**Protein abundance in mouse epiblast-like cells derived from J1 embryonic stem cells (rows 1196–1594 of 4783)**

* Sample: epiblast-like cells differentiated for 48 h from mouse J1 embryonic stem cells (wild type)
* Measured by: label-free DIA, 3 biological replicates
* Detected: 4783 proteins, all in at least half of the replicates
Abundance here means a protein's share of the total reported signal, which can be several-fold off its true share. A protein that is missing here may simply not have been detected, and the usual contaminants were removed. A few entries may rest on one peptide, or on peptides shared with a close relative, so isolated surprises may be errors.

1196. Uso1 [Q9Z1Z0] [100 ppm]
1197. Nfyc [P70353] [100 ppm]
1198. Smc3 [Q9CW03] [100 ppm]
1199. Tfg [Q9Z1A1] [100 ppm]
1200. Ckap5 [A2AGT5] [99 ppm]
1201. Gspt2 [Q149F3] [99 ppm]
1202. Gorasp2 [Q99JX3] [99 ppm]
1203. Stx12 [Q9ER00] [99 ppm]
1204. Lamp1 [P11438] [99 ppm]
1205. Utp20 [Q5XG71] [99 ppm]
1206. Tle4 [Q62441] [98 ppm]
1207. Heatr9 [Q5QNV8] [98 ppm]
1208. Tpd52 [Q62393] [98 ppm]
1209. Timm9 [Q9WV98] [98 ppm]
1210. Otub1 [Q7TQI3] [98 ppm]
1211. Ogdh [Q60597] [98 ppm]
1212. Vbp1 [P61759] [98 ppm]
1213. Naa10 [Q9QY36] [97 ppm]
1214. Nup155 [Q99P88] [97 ppm]
1215. Anln [Q8K298] [97 ppm]
1216. Gins2 [Q9D600] [97 ppm]
1217. Mapre2 [Q8R001] [97 ppm]
1218. Eif1ax [Q8BMJ3] [97 ppm]
1219. Ctsd [P18242] [97 ppm]
1220. Ubqln1 [Q8R317] [97 ppm]
1221. Iars1 [Q8BU30] [97 ppm]
1222. Dld [O08749] [97 ppm]
1223. Bola1 [Q9D8S9] [97 ppm]
1224. Kpna4 [O35343] [96 ppm]
1225. Crmp1 [P97427] [96 ppm]
1226. Kif11 [Q6P9P6] [96 ppm]
1227. Lta4h [P24527] [96 ppm]
1228. Txnl4a [P83877] [96 ppm]
1229. Cnot1 [Q6ZQ08] [96 ppm]
1230. Immt [Q8CAQ8] [96 ppm]
1231. Vrk1 [Q80X41] [96 ppm]
1232. Srsf10 [Q9R0U0] [96 ppm]
1233. Ctps2 [P70303] [95 ppm]
1234. Paox [Q8C0L6] [95 ppm]
1235. Hmox1 [P14901] [95 ppm]
1236. Cdk12 [Q14AX6] [95 ppm]
1237. Acsl3 [Q9CZW4] [95 ppm]
1238. Gm20509 [G3UZF1] [95 ppm]
1239. Ppp2r5d [Q91V89] [95 ppm]
1240. Rfc3 [Q8R323] [95 ppm]
1241. Erlin2 [Q8BFZ9] [95 ppm]
1242. Pola2 [P33611] [95 ppm]
1243. Cd63 [P41731] [94 ppm]
1244. Adi1 [Q99JT9] [94 ppm]
1245. Tomm70 [Q9CZW5] [94 ppm]
1246. Rfc5 [Q9D0F6] [94 ppm]
1247. Mak16 [Q8BGS0] [94 ppm]
1248. Nepro [Q8R2U2] [93 ppm]
1249. Actl6a [Q9Z2N8] [93 ppm]
1250. D8Ertd738e [Q8R1F0] [93 ppm]
1251. Pdrg1 [P59048] [93 ppm]
1252. Rab6a [P35279] [93 ppm]
1253. Cnbp [A0A0N4SVS6] [93 ppm]
1254. Pgrmc2 [Q80UU9] [93 ppm]
1255. Zc3h11a [Q6NZF1] [93 ppm]
1256. Lgals1 [P16045] [93 ppm]
1257. Wdr82 [Q8BFQ4] [92 ppm]
1258. Asf1a [Q9CQE6] [92 ppm]
1259. Arglu1 [Q3UL36] [92 ppm]
1260. Sap18 [O55128] [92 ppm]
1261. Elp1 [Q7TT37] [92 ppm]
1262. Qki [Q9QYS9] [92 ppm]
1263. Arcn1 [Q5XJY5] [92 ppm]
1264. Smarce1 [O54941] [92 ppm]
1265. Ddx23 [D3Z0M9] [92 ppm]
1266. Crkl [P47941] [92 ppm]
1267. Gfm2 [Q8R2Q4] [92 ppm]
1268. Nup43 [P59235] [92 ppm]
1269. Rybp [Q8CCI5] [91 ppm]
1270. Ugdh [O70475] [91 ppm]
1271. Srp9 [P49962] [91 ppm]
1272. Cisd1 [Q91WS0] [91 ppm]
1273. Rrp15 [Q9CYX7] [91 ppm]
1274. Map1b [P14873] [91 ppm]
1275. Sub1 [P11031] [91 ppm]
1276. Lman1 [Q9D0F3] [91 ppm]
1277. Dnajc2 [P54103] [91 ppm]
1278. Ubap2l [Q80X50] [91 ppm]
1279. Uqcrh [P99028] [91 ppm]
1280. Acadm [P45952] [91 ppm]
1281. Faf2 [Q3TDN2] [91 ppm]
1282. Glyr1 [D3YYT1] [90 ppm]
1283. Nif3l1 [Q9EQ80] [90 ppm]
1284. Lonp1 [Q8CGK3] [90 ppm]
1285. Psmb4 [P99026] [90 ppm]
1286. Supt6h [Q62383] [90 ppm]
1287. Akap8 [Q9DBR0] [90 ppm]
1288. Tpm4 [Q6IRU2] [90 ppm]
1289. Bcat2 [O35855] [90 ppm]
1290. Itgb1 [P09055] [90 ppm]
1291. Manf [Q9CXI5] [90 ppm]
1292. Bccip [Q9CWI3] [90 ppm]
1293. Sec31a [Q3UPL0] [90 ppm]
1294. Skic8 [Q9ERF3] [90 ppm]
1295. Atad3a [Q925I1] [90 ppm]
1296. Cdc123 [Q8CII2] [90 ppm]
1297. Rae1 [Q8C570] [89 ppm]
1298. Rps27 [Q6ZWU9] [89 ppm]
1299. Gnb1 [P62874] [89 ppm]
1300. Dcakd [Q8BHC4] [89 ppm]
1301. Srp54 [P14576] [89 ppm]
1302. Myo1b [P46735] [89 ppm]
1303. Clta [B1AWE0] [89 ppm]
1304. Ensa [P60840] [89 ppm]
1305. Nup62 [Q63850] [89 ppm]
1306. Paxbp1 [P58501] [89 ppm]
1307. Polr1d [P97304] [88 ppm]
1308. Ndufb4 [Q9CQC7] [88 ppm]
1309. Nr2c2ap [Q3TV70] [88 ppm]
1310. Arl3 [Q9WUL7] [88 ppm]
1311. Smndc1 [Q8BGT7] [88 ppm]
1312. Cyb5a [P56395] [88 ppm]
1313. Denr [Q9CQJ6] [88 ppm]
1314. Cth [Q8VCN5] [88 ppm]
1315. Cops6 [O88545] [88 ppm]
1316. Esd [Q9R0P3] [88 ppm]
1317. Ppp2r1a [Q76MZ3] [88 ppm]
1318. Prpf3 [Q922U1] [88 ppm]
1319. Trnt1 [Q8K1J6] [87 ppm]
1320. Ap1b1 [O35643] [87 ppm]
1321. Cdk2ap1 [O35207] [87 ppm]
1322. Wars1 [P32921] [87 ppm]
1323. Mcts2 [Q9CQ21] [87 ppm]
1324. Exosc2 [Q8VBV3] [87 ppm]
1325. Fignl1 [Q8BPY9] [87 ppm]
1326. Atp5f1d [Q9D3D9] [86 ppm]
1327. Hsd17b4 [P51660] [86 ppm]
1328. Gins4 [Q99LZ3] [86 ppm]
1329. Atp1b1 [P14094] [86 ppm]
1330. Dhps [Q3TXU5] [86 ppm]
1331. Fsaf1 [Q8CIL4] [86 ppm]
1332. Plpbp [Q9Z2Y8] [86 ppm]
1333. Cdk7 [Q03147] [86 ppm]
1334. Crip1 [P63254] [85 ppm]
1335. Baz1b [Q9Z277] [85 ppm]
1336. Hspbap1 [Q8BK58] [85 ppm]
1337. Atxn2l [Q7TQH0] [85 ppm]
1338. Ube2v2 [Q9D2M8] [85 ppm]
1339. Luc7l3 [Q5SUF2] [85 ppm]
1340. Pak1ip1 [Q9DCE5] [85 ppm]
1341. Shc1 [P98083] [85 ppm]
1342. Mrm3 [Q5ND52] [85 ppm]
1343. Pip5k1c [O70161] [85 ppm]
1344. Rpl22l1 [Q9D7S7] [85 ppm]
1345. Tyms [P07607] [85 ppm]
1346. Qtrt1 [Q9JMA2] [84 ppm]
1347. Dcaf10 [A2AKB9] [84 ppm]
1348. Snx12 [Q3TGS7] [84 ppm]
1349. Ppig [A2AR02] [84 ppm]
1350. Rbm3 [O89086] [84 ppm]
1351. Letm1 [Q9Z2I0] [84 ppm]
1352. Sf3b6 [P59708] [84 ppm]
1353. Ndufa2 [Q9CQ75] [84 ppm]
1354. Wdr43 [Q6ZQL4] [84 ppm]
1355. Guk1 [Q64520] [84 ppm]
1356. Grn [P28798] [84 ppm]
1357. Prim2 [P33610] [84 ppm]
1358. Hpf1 [Q8CFE2] [83 ppm]
1359. Afdn [Q9QZQ1] [83 ppm]
1360. Ddx20 [Q9JJY4] [83 ppm]
1361. Phax [Q9JJT9] [83 ppm]
1362. Stmn1 [P54227] [83 ppm]
1363. Hspa1b/Hspa1a [P17879] [83 ppm]
1364. Safb2 [Q80YR5] [83 ppm]
1365. Cpsf6 [H3BJW3] [83 ppm]
1366. Ndufc2 [Q9CQ54] [83 ppm]
1367. Tpd52l2 [Q9CYZ2] [83 ppm]
1368. Mdc1 [Q5PSV9] [83 ppm]
1369. Mta3 [E9Q794] [83 ppm]
1370. Srp72 [F8VQC1] [83 ppm]
1371. Otud6b [Q8K2H2] [83 ppm]
1372. Psmd14 [O35593] [83 ppm]
1373. Apoo [Q9DCZ4] [82 ppm]
1374. Rpa2 [Q62193] [82 ppm]
1375. U2surp [Q6NV83] [82 ppm]
1376. Ptbp2 [Q91Z31] [82 ppm]
1377. Lrrc40 [Q9CRC8] [82 ppm]
1378. Mix23 [Q8R3Q6] [82 ppm]
1379. Aifm1 [Q9Z0X1] [82 ppm]
1380. Gemin5 [Q8BX17] [82 ppm]
1381. Cnot3 [Q8K0V4] [82 ppm]
1382. Slc16a3 [P57787] [81 ppm]
1383. Scp2 [P32020] [81 ppm]
1384. Ddx56 [Q9D0R4] [81 ppm]
1385. Fam50a [Q9WV03] [81 ppm]
1386. Uqcrq [Q9CQ69] [81 ppm]
1387. Ubxn1 [Q922Y1] [81 ppm]
1388. Dimt1 [Q9D0D4] [81 ppm]
1389. Rab18 [P35293] [81 ppm]
1390. Psmg1 [Q9JK23] [81 ppm]
1391. Sart1 [Q9Z315] [81 ppm]
1392. Gapdhrt [S4R1W1] [81 ppm]
1393. Sltm [Q8CH25] [81 ppm]
1394. Gnpnat1 [Q9JK38] [80 ppm]
1395. Chchd4 [Q8VEA4] [80 ppm]
1396. Ppp1r12a [Q9DBR7] [80 ppm]
1397. U2af1 [Q9D883] [80 ppm]
1398. Nans [Q99J77] [80 ppm]
1399. Timm8a1 [Q9WVA2] [80 ppm]
1400. Ddx3y [Q62095] [80 ppm]
1401. Arpc5 [Q9CPW4] [80 ppm]
1402. Arpc1b [Q9WV32] [80 ppm]
1403. Pds5a [Q6A026] [80 ppm]
1404. Yy1 [Q00899] [80 ppm]
1405. Ezh2 [Q61188] [80 ppm]
1406. AU018091 [E9PWS4] [80 ppm]
1407. Otud4 [B2RRE7] [79 ppm]
1408. Pelp1 [Q9DBD5] [79 ppm]
1409. Gm20425 [E9Q035] [79 ppm]
1410. Pir [Q9D711] [79 ppm]
1411. Timm23 [Q9WTQ8] [79 ppm]
1412. Ints3 [Q7TPD0] [79 ppm]
1413. Dctn2 [Q99KJ8] [79 ppm]
1414. Nup98 [Q6PFD9] [78 ppm]
1415. Elac2 [Q80Y81] [78 ppm]
1416. Luc7l [Q9CYI4] [78 ppm]
1417. Gmfb [Q9CQI3] [78 ppm]
1418. Dnpep [Q9Z2W0] [78 ppm]
1419. Ap2s1 [P62743] [78 ppm]
1420. Yme1l1 [O88967] [78 ppm]
1421. Jpt1 [P97825] [78 ppm]
1422. Znf277 [E9Q6D6] [78 ppm]
1423. Heatr3 [Q8BQM4] [78 ppm]
1424. Hjurp [Q6PG16] [78 ppm]
1425. Ankhd1 [E9PUR0] [78 ppm]
1426. Mesd [Q9ERE7] [78 ppm]
1427. Ctr9 [Q62018] [78 ppm]
1428. Sh3gl1 [Q62419] [78 ppm]
1429. Nvl [Q9DBY8] [78 ppm]
1430. Gpn3 [Q9D3W4] [78 ppm]
1431. Acot7 [Q91V12] [78 ppm]
1432. Chaf1b [Q9D0N7] [78 ppm]
1433. Tpm2 [P58774] [77 ppm]
1434. Atp6v0d1 [P51863] [77 ppm]
1435. Hk2 [O08528] [77 ppm]
1436. Mbd3 [Q9Z2D8] [77 ppm]
1437. Celf1 [P28659] [77 ppm]
1438. Adrm1 [Q9JKV1] [77 ppm]
1439. Coil [Q5SU73] [77 ppm]
1440. Usp9x [P70398] [77 ppm]
1441. Tmem165 [P52875] [77 ppm]
1442. Trmt5 [Q9D0C4] [77 ppm]
1443. Mrrf [Q9D6S7] [77 ppm]
1444. Ddx47 [Q9CWX9] [77 ppm]
1445. Dnm1l [Q8K1M6] [76 ppm]
1446. Ppa2 [Q91VM9] [76 ppm]
1447. Lss [Q8BLN5] [76 ppm]
1448. Gtf2e2 [Q9D902] [76 ppm]
1449. Tln2 [A0A1L1SQ51] [76 ppm]
1450. Txndc5 [Q91W90] [76 ppm]
1451. Birc6 [O88738] [76 ppm]
1452. Polr2c [P97760] [76 ppm]
1453. Rrm2 [P11157] [76 ppm]
1454. Ei24 [Q61070] [76 ppm]
1455. Tubb3 [Q9ERD7] [76 ppm]
1456. Mrps25 [Q9D125] [76 ppm]
1457. Rtn4 [Q99P72] [76 ppm]
1458. Trmt1 [Q3TX08] [76 ppm]
1459. Dpysl3 [Q62188] [76 ppm]
1460. Trim71 [Q1PSW8] [75 ppm]
1461. Ufc1 [Q9CR09] [75 ppm]
1462. Mki67 [E9PVX6] [75 ppm]
1463. Ubap2 [Q91VX2] [75 ppm]
1464. Usp15 [Q8R5H1] [75 ppm]
1465. Hat1 [Q8BY71] [75 ppm]
1466. Clptm1 [Q8VBZ3] [74 ppm]
1467. Cdc34 [Q8CFI2] [74 ppm]
1468. Noc3l [Q8VI84] [74 ppm]
1469. Eri1 [Q7TMF2] [74 ppm]
1470. Ppan [Q91YU8] [74 ppm]
1471. Nup133 [Q8R0G9] [74 ppm]
1472. Twf2 [Q9Z0P5] [74 ppm]
1473. Tmem263 [Q9DAM7] [74 ppm]
1474. Faf1 [P54731] [74 ppm]
1475. Gcsh [Q91WK5] [74 ppm]
1476. Thoc1 [Q8R3N6] [74 ppm]
1477. Fkbp11 [Q9D1M7] [74 ppm]
1478. Exosc6 [Q8BTW3] [74 ppm]
1479. Sall1 [Q9ER74] [74 ppm]
1480. Znf593 [Q9DB42] [74 ppm]
1481. Mrps23 [Q8VE22] [74 ppm]
1482. Enpp3 [Q6DYE8] [74 ppm]
1483. Fbxl19 [Q6PB97] [74 ppm]
1484. Mcmbp [Q8R3C0] [74 ppm]
1485. Gm21992 [F7BGR7] [74 ppm]
1486. Q9D937 – Uncharacterized protein C11orf98 homolog [74 ppm]
1487. Isy1 [Q69ZQ2] [73 ppm]
1488. Pnp [P23492] [73 ppm]
1489. Lsm14a [Q8K2F8] [73 ppm]
1490. Chmp2a [Q9DB34] [73 ppm]
1491. Kif22 [Q3V300] [73 ppm]
1492. Myo5a [Q99104] [73 ppm]
1493. Sntb2 [Q61235] [73 ppm]
1494. Map3k7 [Q62073] [73 ppm]
1495. Slx9 [P58468] [73 ppm]
1496. Pdha1 [P35486] [73 ppm]
1497. Drap1 [Q9D6N5] [73 ppm]
1498. Tsfm [Q9CZR8] [73 ppm]
1499. Smyd5 [Q3TYX3] [73 ppm]
1500. Ubqln4 [Q99NB8] [73 ppm]
1501. Trim33 [Q99PP7] [73 ppm]
1502. Cyp51a1 [Q8K0C4] [73 ppm]
1503. Tubg1 [P83887] [73 ppm]
1504. Nup214 [Q80U93] [73 ppm]
1505. Stk24 [Q99KH8] [73 ppm]
1506. Ube4b [Q9ES00] [73 ppm]
1507. Kpna6 [O35345] [73 ppm]
1508. Pcm1 [Q9R0L6] [73 ppm]
1509. Dmtn [Q9WV69] [72 ppm]
1510. Bclaf3 [A2AG58] [72 ppm]
1511. Plaa [P27612] [72 ppm]
1512. Wdr46 [Q9Z0H1] [72 ppm]
1513. Imp3 [Q921Y2] [72 ppm]
1514. Pus7 [Q91VU7] [72 ppm]
1515. Taf7 [Q9R1C0] [72 ppm]
1516. Lcmt2 [Q8BYR1] [72 ppm]
1517. Ptk7 [Q8BKG3] [72 ppm]
1518. Polr1g [Q76KJ5] [72 ppm]
1519. Ube2s [Q921J4] [72 ppm]
1520. Idh2 [P54071] [72 ppm]
1521. Utp11 [Q9CZJ1] [72 ppm]
1522. Spr [Q91XH5] [72 ppm]
1523. Ndufs1 [Q91VD9] [71 ppm]
1524. Bag3 [Q9JLV1] [71 ppm]
1525. Enoph1 [Q8BGB7] [71 ppm]
1526. Prpsap2 [Q8R574] [71 ppm]
1527. Ndufs4 [Q9CXZ1] [71 ppm]
1528. Prkar1a [Q9DBC7] [71 ppm]
1529. Ppp1r7 [Q3UM45] [71 ppm]
1530. Trim25 [Q61510] [71 ppm]
1531. Incenp [Q9WU62] [71 ppm]
1532. Psmg3 [Q9CZH3] [71 ppm]
1533. Hmbs [P22907] [71 ppm]
1534. Bpnt1 [A0A1B0GRV0] [70 ppm]
1535. Psph [Q99LS3] [70 ppm]
1536. Bin1 [O08539] [70 ppm]
1537. Arln [Q99M08] [70 ppm]
1538. Eef1e1 [Q9D1M4] [70 ppm]
1539. Ccs [Q9WU84] [70 ppm]
1540. Mkln1 [O89050] [70 ppm]
1541. Dnajb11 [Q99KV1] [70 ppm]
1542. Lsm1 [Q8VC85] [70 ppm]
1543. Zdbf2 [Q5SS00] [70 ppm]
1544. Arf6 [P62331] [70 ppm]
1545. Mcts1 [Q9DB27] [70 ppm]
1546. Ttc1 [Q91Z38] [70 ppm]
1547. Sfxn1 [Q99JR1] [69 ppm]
1548. Pitpnb [P53811] [69 ppm]
1549. Stoml2 [Q99JB2] [69 ppm]
1550. Smchd1 [Q6P5D8] [69 ppm]
1551. Prep [Q9QUR6] [69 ppm]
1552. Wdr36 [Q3TAQ9] [69 ppm]
1553. Por [P37040] [69 ppm]
1554. Cdk11b [P24788] [69 ppm]
1555. Mtdh [Q80WJ7] [69 ppm]
1556. Gab1 [Q9QYY0] [69 ppm]
1557. Pdlim7 [Q3TJD7] [69 ppm]
1558. Vps28 [Q9D1C8] [69 ppm]
1559. Ahdc1 [Q6PAL7] [69 ppm]
1560. Yrdc [Q3U5F4] [69 ppm]
1561. Aldh7a1 [Q9DBF1] [68 ppm]
1562. Cdca8 [Q8BHX3] [68 ppm]
1563. Eif4e2 [Q8BMB3] [68 ppm]
1564. Map2k2 [Q63932] [68 ppm]
1565. Surf6 [P70279] [68 ppm]
1566. Mecr [Q9DCS3] [68 ppm]
1567. Mrpl45 [Q9D0Q7] [68 ppm]
1568. Exosc5 [Q9CRA8] [68 ppm]
1569. Morf4l1 [P60762] [68 ppm]
1570. RtcA [Q9D7H3] [68 ppm]
1571. Aim2 [Q91VJ1] [68 ppm]
1572. Cox7a2 [P48771] [68 ppm]
1573. Cpsf3 [Q9QXK7] [68 ppm]
1574. Arpc5l [Q9D898] [68 ppm]
1575. Hsbp1 [Q9CQZ1] [68 ppm]
1576. Macf1 [F7ACR9] [68 ppm]
1577. Cul1 [Q9WTX6] [68 ppm]
1578. Suclg2 [Q9Z2I8] [67 ppm]
1579. Aimp2 [Q8R010] [67 ppm]
1580. Mphosph6 [Q9D1Q1] [67 ppm]
1581. Ttc4 [Q8R3H9] [67 ppm]
1582. Cdca5 [Q9CPY3] [67 ppm]
1583. Enah [E9QKR1] [67 ppm]
1584. Cox7c [P17665] [67 ppm]
1585. Polr1c [P52432] [67 ppm]
1586. Oga [Q9EQQ9] [67 ppm]
1587. Pdcd10 [Q8VE70] [67 ppm]
1588. Xrcc1 [Q60596] [67 ppm]
1589. Lasp1 [Q61792] [67 ppm]
1590. Ncapd2 [A0A0R4J0H7] [67 ppm]
1591. Dctd [Q8K2D6] [66 ppm]
1592. Atp6v1e1 [P50518] [66 ppm]
1593. Pls3 [Q99K51] [66 ppm]
1594. Eif3m [Q99JX4] [66 ppm]